== folA Dihydrofolate reductase in Pseudomonas aeruginosa ==

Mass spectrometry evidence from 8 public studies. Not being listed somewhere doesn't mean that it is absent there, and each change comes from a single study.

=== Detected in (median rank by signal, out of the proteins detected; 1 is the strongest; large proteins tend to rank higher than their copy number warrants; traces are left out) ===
* cultured cells; no. 1800 of 3100 (8 studies, middle half 1500 to 2000)
* intracellular in epithelial cells (Pseudomonas aeruginosa with Homo sapiens); no. 2900 of 4200 (1 study)

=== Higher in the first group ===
* oxaborole-resistant mutant 5 vs wild type — Pseudomonas aeruginosa cultured in LB medium to early stationary phase — 1.9-fold (n=4)
* oxaborole-resistant mutant 7 vs wild type — Pseudomonas aeruginosa cultured in LB medium to early stationary phase — 2.1-fold (n=4)
* oxaborole-resistant mutant 10 vs wild type — Pseudomonas aeruginosa cultured in LB medium to early stationary phase — 2.2-fold (n=4)
* oxaborole-resistant mutant 11 vs wild type — Pseudomonas aeruginosa cultured in LB medium to early stationary phase — 2.8-fold (n=4)
* nutrient-replete growth vs 48 h nitrogen starvation — Pseudomonas aeruginosa UCBPP-PA14 cells in MOPS minimal medium — 2.6-fold (n=4)